TWF1 (Twinfilin-1), Homo sapiens [Q12792] (entries 1 to 240 of 960)

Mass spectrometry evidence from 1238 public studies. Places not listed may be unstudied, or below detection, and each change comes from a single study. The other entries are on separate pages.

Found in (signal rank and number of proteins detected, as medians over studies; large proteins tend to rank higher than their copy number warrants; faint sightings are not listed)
• renal proximal tubular epithelial cells (Homo sapiens with BK polyomavirus) | no. 270 of 7500 (1 study)
• esophageal epithelium | no. 160 of 2500 (1 study)
• renal proximal tubular epithelial cells | no. 290 of 7500 (1 study)
• urothelial cells (Homo sapiens with BK polyomavirus) | no. 320 of 7500 (1 study)
• urothelial cells | no. 360 of 7500 (1 study)
• mammary epithelial and breast cancer cell lines | no. 280 of 4300 (1 study)
• SW1463 cells | no. 420 of 8600 (1 study)
• bone marrow mesenchymal progenitor cells | no. 290 of 3500 (1 study)
• urothelial tumor cells | no. 310 of 3700 (1 study)
• dental pulp stem cells | no. 350 of 4400 (1 study)
• skin organoid epidermis | no. 460 of 7100 (1 study)
• urothelial tumoroids | no. 340 of 3800 (1 study)
• limbal epithelial stem cells | no. 370 of 4100 (1 study)
• LS1034 cells | no. 510 of 7900 (1 study)
• HFFF2 cells | no. 500 of 6700 (1 study)
• H1975 cells | no. 350 of 3000 (1 study)
• iPSC-derived astrocytes (Homo sapiens with JC polyomavirus) | no. 610 of 7600 (1 study)
• A549-hACE2 cells | no. 580 of 6700 (1 study)
• A549-hACE2 cells (Homo sapiens with Severe acute respiratory syndrome coronavirus 2) | no. 580 of 6700 (1 study)
• HUVEC-CS cells | no. 550 of 5900 (1 study)
• SKOV3-IP1 cells | no. 580 of 6300 (1 study)
• epidermis of skin equivalent | no. 440 of 3700 (1 study)
• HFFF2 cells (Homo sapiens with Human betaherpesvirus 5) | no. 600 of 6800 (1 study)
• LNCaP AI cells | no. 640 of 6700 (1 study)
• A549 cells (Homo sapiens with Influenza A virus) | no. 660 of 7100 (4 studies, 510 to 1300)
• H1688 cells | no. 380 of 2200 (1 study)
• stratum corneum | no. 490 of 3500 (1 study)
• placenta barrier model | no. 700 of 7000 (1 study)
• LM2 cells | no. 720 of 7400 (1 study)
• MNT-1 cells | no. 640 of 5800 (2 studies, 360 to 920)
• fibroblasts (Homo sapiens with human cytomegalovirus) | no. 700 of 6600 (1 study)
• DU145 cells | no. 670 of 6200 (2 studies, 660 to 690)
• cardiac microtissue | no. 500 of 3300 (1 study)
• HCCLM3 cells | no. 670 of 5800 (1 study)
• TT cells | no. 790 of 8100 (1 study)
• HFFF-TERT fibroblasts (Homo sapiens with human cytomegalovirus) | no. 670 of 5800 (1 study)
• OV81.2 cells | no. 750 of 7200 (1 study)
• BJ fibroblasts | no. 450 of 2500 (1 study)
• A375R cells | no. 680 of 5600 (1 study)
• WI-38 cells | no. 450 of 2500 (1 study)
• LS180 cells | no. 950 of 11000 (1 study)
• small intestine epithelium | no. 270 of 890 (1 study)
• OVCAR-3 cells | no. 790 of 7300 (3 studies, 500 to 1400)
• NIH:OVCAR-3 cells | no. 650 of 4900 (1 study)
• HFFF-TERT fibroblasts (Homo sapiens with Vaccinia virus) | no. 800 of 6900 (2 studies, 720 to 880)
• meibomian gland carcinoma cells | no. 590 of 3800 (1 study)
• HFFF-TERT fibroblasts | no. 810 of 6900 (2 studies, 710 to 910)
• kidney tubular epithelial cells | no. 940 of 9200 (1 study)
• AsPC-1 cells | no. 620 of 4000 (3 studies, 490 to 790)
• prostate cancer cells | no. 820 of 7100 (3 studies, 560 to 2000)
• BT-20 cells | no. 770 of 6000 (2 studies, 670 to 870)
• LM3 cells | no. 720 of 5300 (1 study)
• myoblasts (Homo sapiens with Zika virus) | no. 570 of 3300 (1 study)
• H1299 cells | no. 850 of 7300 (3 studies, 780 to 1100)
• NCI-H1568 cells | no. 840 of 7200 (1 study)
• differentiated neural progenitor cells | no. 770 of 5900 (1 study)
• HFF-1 cells (Homo sapiens with Human betaherpesvirus 5) | no. 720 of 5100 (1 study)
• ERα-CALUX cells | no. 700 of 4700 (1 study)
• Caco-2 cells (Homo sapiens with Severe acute respiratory syndrome coronavirus 2) | no. 720 of 5100 (4 studies, 550 to 990)
• tumor interstitial fluid | no. 380 of 1400 (2 studies, 290 to 470)
• cultured cancer cells | no. 940 of 8300 (1 study)
• RKO cells | no. 750 of 5200 (9 studies, middle half 710 to 800)
• ARPE-19 cells | no. 840 of 6600 (2 studies, 770 to 900)
• duodenum | no. 360 of 1200 (1 study)
• aortic smooth muscle cells | no. 770 of 5300 (1 study)
• hTERT RPE-1 cells | no. 900 of 7100 (3 studies, 640 to 1200)
• GP2d cells | no. 840 of 6200 (1 study)
• LX-2 cells | no. 910 of 7300 (2 studies, 850 to 960)
• SK-MEL-147 cells | no. 960 of 8000 (1 study)
• internal thoracic artery endothelial cells | no. 590 of 3000 (1 study)
• iPSC-derived retinal pigment epithelium | no. 940 of 7600 (1 study)
• intestinal epithelial cell monolayers | no. 800 of 5500 (1 study)
• UM-UC-3 cells | no. 700 of 4100 (2 studies, 680 to 710)
• ovarian tumor | no. 930 of 7300 (3 studies, 900 to 1900)
• cultured breast cell line | no. 910 of 6900 (1 study)
• PC-3 cells | no. 780 of 5200 (9 studies, middle half 760 to 880)
• glioma stem cells | no. 910 of 7000 (3 studies, 780 to 1500)
• mesenchymal stem cells | no. 870 of 6300 (3 studies, 760 to 1700)
• Hs68 cells | no. 370 of 1200 (1 study)
• BJ-5ta cells | no. 880 of 6400 (1 study)
• intestinal organoid monolayers (Homo sapiens with microbial community) | no. 880 of 6300 (1 study)
• synovial fibroblasts | no. 860 of 6000 (1 study)
• HPNE cells | no. 790 of 4900 (1 study)
• melanoma | no. 960 of 7300 (3 studies, 510 to 1400)
• NCH82 cells | no. 580 of 2600 (1 study)
• SCC13 cells | no. 750 of 4400 (1 study)
• HFFF-TERT fibroblasts (Homo sapiens with Human betaherpesvirus 5) | no. 970 of 7000 (2 studies)
• ACHN cells | no. 680 of 3400 (1 study)
• myoblasts | no. 600 of 2700 (2 studies, 570 to 640)
• epidermis | no. 560 of 2300 (3 studies, 500 to 920)
• RMG-1 cells | no. 590 of 2500 (1 study)
• HFF-1 cells | no. 800 of 4700 (4 studies, 700 to 1000)
• Tig120 fibroblasts | no. 690 of 3500 (1 study)
• trophectoderm stem cells | no. 650 of 3000 (1 study)
• head and neck squamous cell carcinoma tumor | no. 1100 of 9200 (1 study)
• SUIT-2.028 cells | no. 490 of 1700 (1 study)
• Caki-2 cells | no. 680 of 3300 (1 study)
• U2OS cells | no. 840 of 5000 (19 studies, middle half 670 to 1300)
• A549 cells | no. 940 of 6200 (29 studies, middle half 770 to 1200)
• SNU-423 cells | no. 980 of 6600 (1 study)
• colon goblet cells | no. 990 of 6800 (1 study)
• upper respiratory tract swabs (Homo sapiens with Severe acute respiratory syndrome coronavirus 2) | no. 420 of 1200 (1 study)
• A673 cells | no. 930 of 5900 (2 studies, 900 to 970)
• PC-3 and PC-3M cells | no. 620 of 2600 (1 study)
• esophagus | no. 820 of 4600 (4 studies, 230 to 1200)
• HFE145 cells | no. 600 of 2400 (1 study)
• MRC-5 cells | no. 730 of 3500 (3 studies, 510 to 1200)
• JHOC-5 cells | no. 1000 of 6900 (2 studies, 870 to 1200)
• U-87 MG cells | no. 880 of 5200 (4 studies, 650 to 2700)
• keratinocytes | no. 790 of 4100 (6 studies, 510 to 1300)
• MKN45 cells | no. 610 of 2400 (1 study)
• skin fibroblasts | no. 780 of 3900 (8 studies, middle half 530 to 880)
• hepatic stellate cells | no. 1000 of 6400 (1 study)
• skeletal muscle myotubes | no. 730 of 3400 (2 studies, 680 to 770)
• Ishikawa cells | no. 910 of 5400 (2 studies, 830 to 990)
• KYSE-270 cells | no. 1100 of 8300 (1 study)
• organotypic epidermis | no. 1000 of 6700 (1 study)
• colon cancer cells | no. 980 of 6100 (1 study)
• tear fluid and conjunctival cells | no. 410 of 1100 (1 study)
• ovarian clear cell carcinoma cells | no. 980 of 6100 (1 study)
• SW480 and SW620 cells | no. 760 of 3700 (1 study)
• H4 neuroglioma cells | no. 740 of 3500 (1 study)
• bone marrow mesenchymal stromal cells | no. 880 of 4800 (2 studies, 810 to 960)
• RCC4 cells | no. 1000 of 6300 (1 study)
• 22Rv1 cells | no. 910 of 5100 (8 studies, middle half 830 to 1200)
• pancreatic stellate cells | no. 650 of 2600 (2 studies, 650 to 660)
• IMR-90 cells | no. 1100 of 7500 (1 study)
• Huh7 cells | no. 1100 of 6900 (13 studies, middle half 980 to 1200)
• epidermal keratinocytes | no. 690 of 2900 (3 studies, 460 to 1800)
• HT-1080 cells | no. 910 of 5000 (5 studies, 800 to 940)
• Panc-1 cells | no. 960 of 5600 (8 studies, middle half 880 to 1100)
• NUGC cells | no. 610 of 2200 (1 study)
• BxPC-3 cells | no. 740 of 3300 (3 studies, 730 to 1100)
• patient-derived tumoroids | no. 1000 of 6600 (1 study)
• glioblastoma cells | no. 910 of 5000 (6 studies, 590 to 2000)
• 92-1 cells | no. 700 of 2900 (1 study)
• craniopharyngioma | no. 940 of 5300 (1 study)
• NCI-H660 cells | no. 1300 of 9500 (1 study)
• DLD-1 cells | no. 800 of 3800 (9 studies, middle half 770 to 910)
• DAOY cells | no. 1000 of 5900 (2 studies, 840 to 1200)
• tear fluid | no. 680 of 2700 (6 studies, 380 to 830)
• N/TERT keratinocytes | no. 900 of 4700 (1 study)
• HT-29 cells | no. 1100 of 7100 (6 studies, 830 to 2200)
• RPTEC/TERT1 cells | no. 760 of 3300 (2 studies, 730 to 790)
• endometrial stromal cells | no. 470 of 1300 (1 study)
• transplanted colon organoids | no. 900 of 4700 (1 study)
• gastric cancer cell lines | no. 1100 of 7500 (1 study)
• VCaP cells | no. 1000 of 6300 (2 studies, 980 to 1100)
• SW480 cells | no. 1100 of 6500 (9 studies, middle half 870 to 1400)
• Huh7 cells (Homo sapiens with SARS coronavirus) | no. 1100 of 6500 (1 study)
• SUM159PT cells | no. 990 of 5600 (6 studies, 690 to 3000)
• enteroids | no. 1100 of 6300 (1 study)
• cancer-associated fibroblasts | no. 1100 of 6700 (2 studies, 790 to 1400)
• OECM-1 cells | no. 1100 of 6700 (1 study)
• KM12L4a cells | no. 1000 of 5600 (1 study)
• NCI-H1975 cells | no. 990 of 5500 (2 studies, 830 to 1100)
• glioblastoma tumor | no. 750 of 3100 (1 study)
• MDA-MB-415 cells | no. 850 of 4000 (1 study)
• lentoid bodies | no. 1200 of 8700 (1 study)
• bronchial epithelial cells (Homo sapiens with Severe acute respiratory syndrome-related coronavirus) | no. 990 of 5400 (1 study)
• ReN-derived astrocytes | no. 650 of 2300 (1 study)
• HCT116 cells | no. 960 of 5100 (34 studies, middle half 860 to 1100)
• QH cells | no. 800 of 3500 (1 study)
• dermal fibroblasts | no. 990 of 5300 (10 studies, middle half 670 to 1100)
• A375 cells | no. 1000 of 5800 (15 studies, middle half 770 to 1200)
• T47D cells | no. 880 of 4300 (8 studies, middle half 720 to 1200)
• EBC-1 cells | no. 1100 of 7100 (1 study)
• A549 cells (Homo sapiens with Human adenovirus C serotype 5) | no. 1000 of 5600 (1 study)
• BLM cells | no. 1200 of 7700 (1 study)
• Panc 10.05 cells | no. 1000 of 5500 (1 study)
• Ewing sarcoma cells | no. 1200 of 7300 (1 study)
• QBI-293 cells | no. 1100 of 7000 (1 study)
• HCC1937 cells | no. 870 of 4100 (1 study)
• colorectal cancer organoids | no. 930 of 4600 (4 studies, 420 to 1300)
• T24 cells | no. 910 of 4400 (4 studies, 820 to 1600)
• HUVEC | no. 1100 of 6000 (7 studies, 450 to 1500)
• H226 cells | no. 780 of 3100 (1 study)
• HCT-15 cells | no. 1000 of 5400 (1 study)
• pancreatic tumor | no. 990 of 5100 (4 studies, 800 to 1200)
• HGEK-16 gingival keratinocytes | no. 770 of 3100 (1 study)
• N/TERT-1 keratinocytes | no. 1200 of 6900 (1 study)
• MCF7 and T47D cells | no. 1200 of 7400 (1 study)
• EA.hy926 cells | no. 1200 of 7900 (2 studies, 1100 to 1400)
• RPE1 cells | no. 860 of 3800 (4 studies, 390 to 1200)
• KM12SM cells | no. 1100 of 6700 (1 study)
• MKN cells | no. 660 of 2200 (1 study)
• SiHa cells (Homo sapiens with Human papillomavirus type 16) | no. 880 of 3900 (1 study)
• MIA PaCa-2 cells | no. 1000 of 5200 (11 studies, middle half 970 to 1500)
• HMEC-1 cells | no. 810 of 3300 (1 study)
• A1847 cells | no. 930 of 4400 (1 study)
• A549-ACE2 cells (Homo sapiens with Severe acute respiratory syndrome-related coronavirus) | no. 1100 of 5700 (1 study)
• Caco-2 cells | no. 990 of 4900 (6 studies, 660 to 1500)
• ocular surface | no. 570 of 1600 (1 study)
• HGEK-16 gingival keratinocytes (Homo sapiens with Aggregatibacter aphrophilus) | no. 820 of 3300 (1 study)
• LS174T cells | no. 980 of 4700 (2 studies, 810 to 1100)
• fibroblasts (Homo sapiens with Murine respirovirus) | no. 1200 of 7300 (1 study)
• gingival fibroblasts (Homo sapiens with Human alphaherpesvirus 1) | no. 1000 of 5200 (1 study)
• bronchial epithelial cells (Homo sapiens with Severe acute respiratory syndrome coronavirus 2) | no. 1000 of 5400 (1 study)
• liver sinusoidal endothelial cells | no. 1200 of 6800 (1 study)
• UPMM3 cells | no. 810 of 3200 (1 study)
• prostate cancer organoids | no. 1200 of 7100 (1 study)
• SK-OV-3 cells | no. 900 of 3900 (5 studies, 320 to 1600)
• SNU-475 cells | no. 460 of 1000 (1 study)
• brain microvascular endothelial cells | no. 1000 of 4900 (5 studies, 900 to 1100)
• HFE cells | no. 590 of 1700 (1 study)
• MD55A3 cells | no. 1300 of 7700 (1 study)
• fibroblasts | no. 1100 of 5700 (6 studies, 580 to 1300)
• SCC61 cells | no. 840 of 3300 (1 study)
• CaOV3 cells | no. 1000 of 5000 (1 study)
• SK-MEL-28 cells | no. 1200 of 7000 (2 studies, 1100 to 1300)
• pancreatic tumor epithelium | no. 830 of 3200 (1 study)
• LNCaP cells | no. 1000 of 5000 (8 studies, middle half 940 to 1200)
• liver spheroids | no. 1100 of 5900 (1 study)
• lens | no. 470 of 980 (1 study)
• T-REx-293 cells | no. 1300 of 7100 (2 studies, 1100 to 1400)
• colorectal adenoma | no. 1100 of 5200 (2 studies, 910 to 1300)
• differentiated neurons | no. 860 of 3200 (1 study)
• SUIT-2 cells | no. 720 of 2300 (2 studies, 700 to 740)
• A431 cells | no. 1200 of 6200 (4 studies, 450 to 1500)
• 1321N1 cells | no. 1600 of 11000 (1 study)
• H4 cells | no. 1100 of 5100 (1 study)
• dermal lymphatic endothelial cells | no. 1000 of 4600 (1 study)
• OKF6/TERT1 cells | no. 980 of 4100 (1 study)
• A549 cells (Homo sapiens with Influenza B virus) | no. 1100 of 5300 (1 study)
• pancreatic neuroendocrine neoplasm | no. 1300 of 7000 (1 study)
• iPSC-derived astrocytes | no. 1300 of 6800 (4 studies, 1200 to 2600)
• SaOS-2 cells | no. 1300 of 7000 (1 study)
• jejunal enterocytes | no. 1200 of 6200 (1 study)
• metastatic pancreatic ductal adenocarcinoma tumor | no. 1300 of 7000 (1 study)
• KM12C cells | no. 1300 of 6800 (1 study)
• MEL202 R625G-DEG cells | no. 1400 of 7900 (1 study)
• Ewing sarcoma xenograft tumors (Homo sapiens with Mus musculus) | no. 1100 of 5600 (1 study)
• EGI-1 cells | no. 1200 of 5800 (1 study)
• TIG-3 cells | no. 1300 of 6700 (1 study)
• nasal epithelium ALI culture | no. 1000 of 4300 (1 study)
• CHP-212 cells | no. 680 of 1900 (1 study)
• cardiac endothelial cells | no. 1400 of 8400 (1 study)
• A549 cells (Homo sapiens with Severe acute respiratory syndrome coronavirus 2) | no. 990 of 4100 (4 studies, 420 to 1200)
• cervical squamous cell carcinoma cells | no. 1200 of 6300 (1 study)
• HGEK-16 gingival keratinocytes (Homo sapiens with Aggregatibacter aphrophilus with Aggregatibacter actinomycetemcomitans) | no. 900 of 3300 (1 study)